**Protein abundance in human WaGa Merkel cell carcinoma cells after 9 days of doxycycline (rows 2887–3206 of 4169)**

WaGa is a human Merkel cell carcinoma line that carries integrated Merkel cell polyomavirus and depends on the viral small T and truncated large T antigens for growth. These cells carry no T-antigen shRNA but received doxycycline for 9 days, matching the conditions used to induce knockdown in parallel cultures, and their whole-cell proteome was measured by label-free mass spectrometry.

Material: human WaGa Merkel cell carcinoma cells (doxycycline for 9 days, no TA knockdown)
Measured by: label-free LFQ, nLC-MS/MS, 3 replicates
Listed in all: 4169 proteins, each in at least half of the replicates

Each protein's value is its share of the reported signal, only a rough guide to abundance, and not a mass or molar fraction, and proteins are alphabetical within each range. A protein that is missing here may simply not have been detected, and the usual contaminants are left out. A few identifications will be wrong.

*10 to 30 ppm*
AATF (Protein AATF) [Q9NY61]; ABCB7 (Iron-sulfur clusters transporter ABCB7, mitochondrial) [O75027]; ABCF3 (ATP-binding cassette sub-family F member 3) [Q9NUQ8]; ABHD5 (1-acylglycerol-3-phosphate O-acyltransferase ABHD5) [Q8WTS1]; ACTR10 (Actin-related protein 10) [Q9NZ32]; ACTR5 (Actin-related protein 5) [Q9H9F9]; ADD2 (Beta-adducin) [P35612]; AGFG1 (Arf-GAP domain and FG repeat-containing protein 1) [P52594]; AGO1 (Protein argonaute-1) [Q9UL18]; AGPAT1 (1-acyl-sn-glycerol-3-phosphate acyltransferase alpha) [Q99943]; AKAP17A (A-kinase anchor protein 17A) [Q02040]; AKT2 (RAC-beta serine/threonine-protein kinase) [P31751]; ALDH1L2 (Mitochondrial 10-formyltetrahydrofolate dehydrogenase) [Q3SY69]; ALDH2 (Aldehyde dehydrogenase, mitochondrial) [P05091]; ALG6 (Dolichyl pyrophosphate Man9GlcNAc2 alpha-1,3-glucosyltransferase) [Q9Y672]; ALG9 (Alpha-1,2-mannosyltransferase ALG9) [Q9H6U8]; ANKRD17 (Ankyrin repeat domain-containing protein 17) [O75179]; AP1M2 (AP-1 complex subunit mu-2) [Q9Y6Q5]; ARFGAP1 (ADP-ribosylation factor GTPase-activating protein 1) [Q8N6T3]; ARHGEF9 (Rho guanine nucleotide exchange factor 9) [O43307]; ARIH1 (E3 ubiquitin-protein ligase ARIH1) [Q9Y4X5]; ARSB (Arylsulfatase B) [P15848]; ASDURF (ASNSD1 upstream open reading frame protein) [L0R819]; ATG5 (Autophagy protein 5) [Q9H1Y0]; ATP8A2 (Phospholipid-transporting ATPase IB) [Q9NTI2]; ATPAF1 (ATP synthase mitochondrial F1 complex assembly factor 1) [Q5TC12]; ATRX (Transcriptional regulator ATRX) [P46100]; AUP1 (Lipid droplet-regulating VLDL assembly factor AUP1) [Q9Y679]; B2M (Beta-2-microglobulin) [P61769].
BAIAP2L1 (BAR/IMD domain-containing adapter protein 2-like 1) [Q9UHR4]; BCL2 (Apoptosis regulator Bcl-2) [P10415]; BLVRB (Flavin reductase (NADPH)) [P30043]; BMS1 (Ribosome biogenesis protein BMS1 homolog) [Q14692]; BPTF (Nucleosome-remodeling factor subunit BPTF) [Q12830]; C12orf57 (Protein C10) [Q99622]; C17orf75 (Protein Njmu-R1) [Q9HAS0]; C2CD4C (C2 calcium-dependent domain-containing protein 4C) [Q8TF44]; C5orf22 (UPF0489 protein C5orf22) [Q49AR2]; CA9 (Carbonic anhydrase 9) [Q16790]; CARMIL1 (F-actin-uncapping protein LRRC16A) [Q5VZK9]; CBX2 (Chromobox protein homolog 2) [Q14781]; CCDC22 (Coiled-coil domain-containing protein 22) [O60826]; CCNK (Cyclin-K) [O75909]; CDC34 (Ubiquitin-conjugating enzyme E2 R1) [P49427]; CDC42BPG (Serine/threonine-protein kinase MRCK gamma) [Q6DT37]; CERT1 (Ceramide transfer protein) [Q9Y5P4]; CFAP20 (Cilia- and flagella-associated protein 20) [Q9Y6A4]; CHD7 (Chromodomain-helicase-DNA-binding protein 7) [Q9P2D1]; CHMP1A (Charged multivesicular body protein 1a) [Q9HD42]; CHMP3 (Charged multivesicular body protein 3) [Q9Y3E7]; CIAO2B (Cytosolic iron-sulfur assembly component 2B) [Q9Y3D0]; CLCN3 (H(+)/Cl(-) exchange transporter 3) [P51790]; CLPTM1 (Putative lipid scramblase CLPTM1) [O96005]; CNOT6/CNOT6L (CCR4-NOT transcription complex subunit 6) [Q9ULM6]; COA7 (Cytochrome c oxidase assembly factor 7) [Q96BR5]; COG2 (Conserved oligomeric Golgi complex subunit 2) [Q14746]; COG7 (Conserved oligomeric Golgi complex subunit 7) [P83436]; COMMD3 (COMM domain-containing protein 3) [Q9UBI1].
COQ7 (NADPH-dependent 3-demethoxyubiquinone 3-hydroxylase, mitochondrial) [Q99807]; CPT1A (Carnitine O-palmitoyltransferase 1, liver isoform) [P50416]; CRABP2 (Cellular retinoic acid-binding protein 2) [P29373]; CREB1/ATF1 (Cyclic AMP-responsive element-binding protein 1) [P16220]; CRYZ (Quinone oxidoreductase) [Q08257]; CWC27 (Spliceosome-associated protein CWC27 homolog) [Q6UX04]; CWF19L1 (CWF19-like protein 1) [Q69YN2]; CYP7B1 (Cytochrome P450 7B1) [O75881]; DAXX (Death domain-associated protein 6) [Q9UER7]; DCAF13 (DDB1- and CUL4-associated factor 13) [Q9NV06]; DCAF7 (DDB1- and CUL4-associated factor 7) [P61962]; DDA1 (DET1- and DDB1-associated protein 1) [Q9BW61]; DDAH1 (N(G),N(G)-dimethylarginine dimethylaminohydrolase 1) [O94760]; DDX20 (Probable ATP-dependent RNA helicase DDX20) [Q9UHI6]; DDX52 (Probable ATP-dependent RNA helicase DDX52) [Q9Y2R4]; DHRS4 (Dehydrogenase/reductase SDR family member 4) [Q9BTZ2]; DICER1 (Endoribonuclease Dicer) [Q9UPY3]; DLGAP4 (Disks large-associated protein 4) [Q9Y2H0]; DNAJC10 (DnaJ homolog subfamily C member 10) [Q8IXB1]; DNASE2 (Deoxyribonuclease-2-alpha) [O00115]; DOHH (Deoxyhypusine hydroxylase) [Q9BU89]; DPP6 (A-type potassium channel modulatory protein DPP6) [P42658]; DSN1 (Kinetochore-associated protein DSN1 homolog) [Q9H410]; EBF1/EBF3 (Transcription factor COE1) [Q9UH73]; EIF4ENIF1 (Eukaryotic translation initiation factor 4E transporter) [Q9NRA8]; ELOA (Elongin-A) [Q14241]; ELP3 (Elongator complex protein 3) [Q9H9T3]; EMC8 (ER membrane protein complex subunit 8) [O43402]; EPPK1 (Epiplakin) [P58107].
ERCC2 (General transcription and DNA repair factor IIH helicase subunit XPD) [P18074]; ERCC3 (General transcription and DNA repair factor IIH helicase/translocase subunit XPB) [P19447]; ERG28 (Ergosterol biosynthetic protein 28 homolog) [Q9UKR5]; ESPN (Espin) [B1AK53]; ETHE1 (Persulfide dioxygenase ETHE1, mitochondrial) [O95571]; F11R (Junctional adhesion molecule A) [Q9Y624]; FAM136A (Protein FAM136A) [Q96C01]; FAM98A (Protein FAM98A) [Q8NCA5]; FECH (Ferrochelatase, mitochondrial) [P22830]; FMC1 (Protein FMC1 homolog) [Q96HJ9]; GCLM (Glutamate--cysteine ligase regulatory subunit) [P48507]; GEMIN2 (Gem-associated protein 2) [O14893]; GEMIN4 (Gem-associated protein 4) [P57678]; GHITM (Growth hormone-inducible transmembrane protein) [Q9H3K2]; GIT1 (ARF GTPase-activating protein GIT1) [Q9Y2X7]; GMPPB (Mannose-1-phosphate guanylyltransferase catalytic subunit beta) [Q9Y5P6]; GNE (Bifunctional UDP-N-acetylglucosamine 2-epimerase/N-acetylmannosamine kinase) [Q9Y223]; GOSR1 (Golgi SNAP receptor complex member 1) [O95249]; GPALPP1 (GPALPP motifs-containing protein 1) [Q8IXQ4]; GPD1L (Glycerol-3-phosphate dehydrogenase 1-like protein) [Q8N335]; GPKOW (G-patch domain and KOW motifs-containing protein) [Q92917]; GRK2 (Beta-adrenergic receptor kinase 1) [P25098]; GRPEL2 (GrpE protein homolog 2, mitochondrial) [Q8TAA5]; GSTK1 (Glutathione S-transferase kappa 1) [Q9Y2Q3]; GSTT2/GSTT2B (Glutathione S-transferase theta-2) [P0CG29]; GTF2H2C/GTF2H2 (General transcription factor IIH subunit 2-like protein) [Q6P1K8]; GTPBP10 (GTP-binding protein 10) [A4D1E9]; GUF1 (Translation factor GUF1, mitochondrial) [Q8N442]; HARS2 (Histidine--tRNA ligase, mitochondrial) [P49590].
HAUS5 (HAUS augmin-like complex subunit 5) [O94927]; HAX1 (HCLS1-associated protein X-1) [O00165]; HEATR5B (HEAT repeat-containing protein 5B) [Q9P2D3]; HMCES (Abasic site processing protein HMCES) [Q96FZ2]; HMGA1 (High mobility group protein HMG-I/HMG-Y) [P17096]; HMGCL (Hydroxymethylglutaryl-CoA lyase, mitochondrial) [P35914]; HSDL1 (Inactive hydroxysteroid dehydrogenase-like protein 1) [Q3SXM5]; HYCC1 (Hyccin) [Q9BYI3]; IBA57 (Iron-sulfur cluster assembly factor IBA57, mitochondrial) [Q5T440]; IGBP1 (Immunoglobulin-binding protein 1) [P78318]; IGFBP5 (Insulin-like growth factor-binding protein 5) [P24593]; INSR (Insulin receptor) [P06213]; INTS9 (Integrator complex subunit 9) [Q9NV88]; IQGAP2 (Ras GTPase-activating-like protein IQGAP2) [Q13576]; ISCA2 (Iron-sulfur cluster assembly 2 homolog, mitochondrial) [Q86U28]; JMJD6 (Bifunctional arginine demethylase and lysyl-hydroxylase JMJD6) [Q6NYC1]; KAT7 (Histone acetyltransferase KAT7) [O95251]; KCTD12 (BTB/POZ domain-containing protein KCTD12) [Q96CX2]; KDM2B (Lysine-specific demethylase 2B) [Q8NHM5]; KDSR (3-ketodihydrosphingosine reductase) [Q06136]; KHDRBS2 (KH domain-containing, RNA-binding, signal transduction-associated protein 2) [Q5VWX1]; KIAA1143 (Uncharacterized protein KIAA1143) [Q96AT1]; LAMTOR2 (Ragulator complex protein LAMTOR2) [Q9Y2Q5]; LARP4 (La-related protein 4) [Q71RC2]; LDB1 (LIM domain-binding protein 1) [Q86U70]; LENG8 (Leukocyte receptor cluster member 8) [Q96PV6]; LETMD1 (LETM1 domain-containing protein 1) [Q6P1Q0]; LSG1 (Large subunit GTPase 1 homolog) [Q9H089]; LYPLAL1 (Lysophospholipase-like protein 1) [Q5VWZ2].
MADD (MAP kinase-activating death domain protein) [Q8WXG6]; MAEA (E3 ubiquitin-protein transferase MAEA) [Q7L5Y9]; MAGED2 (Melanoma-associated antigen D2) [Q9UNF1]; MAN2B1 (Lysosomal alpha-mannosidase) [O00754]; MAP4K4 (Mitogen-activated protein kinase kinase kinase kinase 4) [O95819]; MAPK13 (Mitogen-activated protein kinase 13) [O15264]; MAPKAPK2 (MAP kinase-activated protein kinase 2) [P49137]; MAZ (Myc-associated zinc finger protein) [P56270]; MED1 (Mediator of RNA polymerase II transcription subunit 1) [Q15648]; MED18 (Mediator of RNA polymerase II transcription subunit 18) [Q9BUE0]; MED25 (Mediator of RNA polymerase II transcription subunit 25) [Q71SY5]; MED4 (Mediator of RNA polymerase II transcription subunit 4) [Q9NPJ6]; METTL3 (N(6)-adenosine-methyltransferase catalytic subunit METTL3) [Q86U44]; MIS12 (Protein MIS12 homolog) [Q9H081]; MLYCD (Malonyl-CoA decarboxylase, mitochondrial) [O95822]; MORC2 (ATPase MORC2) [Q9Y6X9]; MPG (DNA-3-methyladenine glycosylase) [P29372]; MRPL53 (Large ribosomal subunit protein mL53) [Q96EL3]; MRPL55 (Large ribosomal subunit protein mL55) [Q7Z7F7]; MRPL9 (Large ribosomal subunit protein bL9m) [Q9BYD2]; MRTO4 (mRNA turnover protein 4 homolog) [Q9UKD2]; MTMR9 (Myotubularin-related protein 9) [Q96QG7]; MVK (Mevalonate kinase) [Q03426]; MYDGF (Myeloid-derived growth factor) [Q969H8]; MZT2B/MZT2A (Mitotic-spindle organizing protein 2B) [Q6NZ67]; NAA20 (N-alpha-acetyltransferase 20) [P61599]; NCBP3 (Nuclear cap-binding protein subunit 3) [Q53F19]; NDUFA12 (NADH dehydrogenase [ubiquinone] 1 alpha subcomplex subunit 12) [Q9UI09]; NDUFS6 (NADH dehydrogenase [ubiquinone] iron-sulfur protein 6, mitochondrial) [O75380].
NECTIN1 (Nectin-1) [Q15223]; NEDD1 (Protein NEDD1) [Q8NHV4]; NEK7 (Serine/threonine-protein kinase Nek7) [Q8TDX7]; NIFK (MKI67 FHA domain-interacting nucleolar phosphoprotein) [Q9BYG3]; NKIRAS2 (NF-kappa-B inhibitor-interacting Ras-like protein 2) [Q9NYR9]; NMD3 (60S ribosomal export protein NMD3) [Q96D46]; NOP14 (Nucleolar protein 14) [P78316]; NOVA2/NOVA1 (RNA-binding protein Nova-2) [Q9UNW9]; NPC2 (NPC intracellular cholesterol transporter 2) [P61916]; NUDT14 (Uridine diphosphate glucose pyrophosphatase NUDT14) [O95848]; NUFIP2 (FMR1-interacting protein NUFIP2) [Q7Z417]; NUP35 (Nucleoporin NUP35) [Q8NFH5]; OGFOD1 (Prolyl 3-hydroxylase OGFOD1) [Q8N543]; OSBPL2 (Oxysterol-binding protein-related protein 2) [Q9H1P3]; PAK1 (Serine/threonine-protein kinase PAK 1) [Q13153]; PAM16 (Mitochondrial import inner membrane translocase subunit TIM16) [Q9Y3D7]; PAXIP1 (PAX-interacting protein 1) [Q6ZW49]; PBX2/PBX1 (Pre-B-cell leukemia transcription factor 2) [P40425]; PCF11 (Pre-mRNA cleavage complex 2 protein Pcf11) [O94913]; PEF1 (Peflin) [Q9UBV8]; PEX11B (Peroxisomal membrane protein 11B) [O96011]; PGP (Glycerol-3-phosphate phosphatase) [A6NDG6]; PIK3R4 (Phosphoinositide 3-kinase regulatory subunit 4) [Q99570]; PIP4P1 (Type 1 phosphatidylinositol 4,5-bisphosphate 4-phosphatase) [Q86T03]; PLOD1 (Procollagen-lysine,2-oxoglutarate 5-dioxygenase 1) [Q02809]; PNO1 (RNA-binding protein PNO1) [Q9NRX1]; PODXL (Podocalyxin) [O00592]; POGLUT2 (Protein O-glucosyltransferase 2) [Q6UW63]; POLA1 (DNA polymerase alpha catalytic subunit) [P09884].
POLG (DNA polymerase subunit gamma-1) [P54098]; POLR1E (DNA-directed RNA polymerase I subunit RPA49) [Q9GZS1]; POLR2L (DNA-directed RNA polymerases I, II, and III subunit RPABC5) [P62875]; POLR3C (DNA-directed RNA polymerase III subunit RPC3) [Q9BUI4]; POLRMT (DNA-directed RNA polymerase, mitochondrial) [O00411]; POP4 (Ribonuclease P protein subunit p29) [O95707]; POU2F3/POU2F1/POU2F2 (POU domain, class 2, transcription factor 3) [Q9UKI9]; PPHLN1 (Periphilin-1) [Q8NEY8]; PPP2R2A (Serine/threonine-protein phosphatase 2A 55 kDa regulatory subunit B alpha isoform) [P63151]; PREPL (Prolyl endopeptidase-like) [Q4J6C6]; PRKAG1 (5'-AMP-activated protein kinase subunit gamma-1) [P54619]; PRKCA (Protein kinase C alpha type) [P17252]; PRORP (Mitochondrial ribonuclease P catalytic subunit) [O15091]; PTGR2 (Prostaglandin reductase 2) [Q8N8N7]; PTPRK (Receptor-type tyrosine-protein phosphatase kappa) [Q15262]; PUS7 (Pseudouridylate synthase 7 homolog) [Q96PZ0]; QRSL1 (Glutamyl-tRNA(Gln) amidotransferase subunit A, mitochondrial) [Q9H0R6]; QTRT1 (Queuine tRNA-ribosyltransferase catalytic subunit 1) [Q9BXR0]; RAB23 (Ras-related protein Rab-23) [Q9ULC3]; RAB35 (Ras-related protein Rab-35) [Q15286]; RAB3D (Ras-related protein Rab-3D) [O95716]; RAB8B (Ras-related protein Rab-8B) [Q92930]; RAMAC (RNA guanine-N7 methyltransferase activating subunit) [Q9BTL3]; RASA1 (Ras GTPase-activating protein 1) [P20936]; RAVER2 (Ribonucleoprotein PTB-binding 2) [Q9HCJ3]; RBM5 (RNA-binding protein 5) [P52756]; RIMOC1 (RAB7A-interacting MON1-CCZ1 complex subunit 1) [A6NDU8]; RNF114 (E3 ubiquitin-protein ligase RNF114) [Q9Y508]; RPF2 (Ribosome production factor 2 homolog) [Q9H7B2].
RPS6KB1 (Ribosomal protein S6 kinase beta-1) [P23443]; RPUSD2 (Pseudouridylate synthase RPUSD2) [Q8IZ73]; RTF1 (RNA polymerase-associated protein RTF1 homolog) [Q92541]; RTF2 (Replication termination factor 2) [Q9BY42]; RTTN (Rotatin) [Q86VV8]; S100A14 (Protein S100-A14) [Q9HCY8]; SACS (Sacsin) [Q9NZJ4]; SCAF1 (Splicing factor, arginine/serine-rich 19) [Q9H7N4]; SCFD2 (Sec1 family domain-containing protein 2) [Q8WU76]; SCML2 (Sex comb on midleg-like protein 2) [Q9UQR0]; SCO1 (Protein SCO1 homolog, mitochondrial) [O75880]; SCPEP1 (Retinoid-inducible serine carboxypeptidase) [Q9HB40]; SCYL2 (SCY1-like protein 2) [Q6P3W7]; SEC24A (Protein transport protein Sec24A) [O95486]; SEC61G (Protein transport protein Sec61 subunit gamma) [P60059]; SELENOI (Ethanolaminephosphotransferase 1) [Q9C0D9]; SEPSECS (O-phosphoseryl-tRNA(Sec) selenium transferase) [Q9HD40]; SEPTIN8 (Septin-8) [Q92599]; SETD1A (Histone-lysine N-methyltransferase SETD1A) [O15047]; SIRT5 (NAD-dependent protein deacylase sirtuin-5, mitochondrial) [Q9NXA8]; SKIC2 (Superkiller complex protein 2) [Q15477]; SMAP2 (Stromal membrane-associated protein 2) [Q8WU79]; SMC5 (Structural maintenance of chromosomes protein 5) [Q8IY18]; SMC6 (Structural maintenance of chromosomes protein 6) [Q96SB8]; SMG9 (Nonsense-mediated mRNA decay factor SMG9) [Q9H0W8]; SMPD1 (Sphingomyelin phosphodiesterase) [P17405]; SNAP29 (Synaptosomal-associated protein 29) [O95721]; SNAPIN (SNARE-associated protein Snapin) [O95295]; SNX15 (Sorting nexin-15) [Q9NRS6].
SNX18 (Sorting nexin-18) [Q96RF0]; SOX2 (Transcription factor SOX-2) [P48431]; SPC25 (Kinetochore protein Spc25) [Q9HBM1]; SRGAP1 (SLIT-ROBO Rho GTPase-activating protein 1) [Q7Z6B7]; SRI (Sorcin) [P30626]; STEEP1 (STING ER exit protein) [Q9H5V9]; STK11IP (Serine/threonine-protein kinase 11-interacting protein) [Q8N1F8]; STRIP1 (Striatin-interacting protein 1) [Q5VSL9]; STUB1 (E3 ubiquitin-protein ligase CHIP) [Q9UNE7]; STX16 (Syntaxin-16) [O14662]; STX18 (Syntaxin-18) [Q9P2W9]; STXBP2 (Syntaxin-binding protein 2) [Q15833]; SUGP1 (SURP and G-patch domain-containing protein 1) [Q8IWZ8]; SUZ12 (Polycomb protein SUZ12) [Q15022]; SYNE3 (Nesprin-3) [Q6ZMZ3]; TAB1 (TGF-beta-activated kinase 1 and MAP3K7-binding protein 1) [Q15750]; TAF9B/TAF9 (Transcription initiation factor TFIID subunit 9B) [Q9HBM6]; TBC1D17 (TBC1 domain family member 17) [Q9HA65]; TBC1D4 (TBC1 domain family member 4) [O60343]; TCP11L1 (T-complex protein 11-like protein 1) [Q9NUJ3]; THBS1 (Thrombospondin-1) [P07996]; TIMELESS (Protein timeless homolog) [Q9UNS1]; TIMM10B (Mitochondrial import inner membrane translocase subunit Tim10 B) [Q9Y5J6]; TLN2 (Talin-2) [Q9Y4G6]; TM9SF1 (Transmembrane 9 superfamily member 1) [O15321]; TMED1 (Transmembrane emp24 domain-containing protein 1) [Q13445]; TMEM50A (Transmembrane protein 50A) [O95807]; TMEM63C (Osmosensitive cation channel TMEM63C) [Q9P1W3]; TMEM65 (Transmembrane protein 65) [Q6PI78].
TMEM74 (Transmembrane protein 74) [Q96NL1]; TOE1 (Target of EGR1 protein 1) [Q96GM8]; TOM1 (Target of Myb1 membrane trafficking protein) [O60784]; TRAPPC5 (Trafficking protein particle complex subunit 5) [Q8IUR0]; TRMT1L (tRNA (guanine(27)-N(2))-dimethyltransferase) [Q7Z2T5]; TSPYL5 (Testis-specific Y-encoded-like protein 5) [Q86VY4]; TTC17 (Tetratricopeptide repeat protein 17) [Q96AE7]; TXNRD2 (Thioredoxin reductase 2, mitochondrial) [Q9NNW7]; UBE2A (Ubiquitin-conjugating enzyme E2 A) [P49459]; UBE2Q1 (Ubiquitin-conjugating enzyme E2 Q1) [Q7Z7E8]; UBE2V1 (Ubiquitin-conjugating enzyme E2 variant 1) [Q13404]; UBE4A (Ubiquitin conjugation factor E4 A) [Q14139]; UGDH (UDP-glucose 6-dehydrogenase) [O60701]; UHRF2 (E3 ubiquitin-protein ligase UHRF2) [Q96PU4]; UNG (Uracil-DNA glycosylase) [P13051]; UQCC2 (Ubiquinol-cytochrome c reductase complex assembly factor 2) [Q9BRT2]; USP4 (Ubiquitin carboxyl-terminal hydrolase 4) [Q13107]; USP8 (Ubiquitin carboxyl-terminal hydrolase 8) [P40818]; UTP20 (Small subunit processome component 20 homolog) [O75691]; VPS18 (Vacuolar protein sorting-associated protein 18 homolog) [Q9P253]; VPS33A (Vacuolar protein sorting-associated protein 33A) [Q96AX1]; VRK3 (Serine/threonine-protein kinase VRK3) [Q8IV63]; WASHC4 (WASH complex subunit 4) [Q2M389]; WDR36 (WD repeat-containing protein 36) [Q8NI36]; WDR7 (WD repeat-containing protein 7) [Q9Y4E6]; WDR70 (WD repeat-containing protein 70) [Q9NW82]; XPC (DNA repair protein complementing XP-C cells) [Q01831]; XPO4 (Exportin-4) [Q9C0E2]; YRDC (Threonylcarbamoyl-AMP synthase) [Q86U90].
ZZEF1 (Zinc finger ZZ-type and EF-hand domain-containing protein 1) [O43149].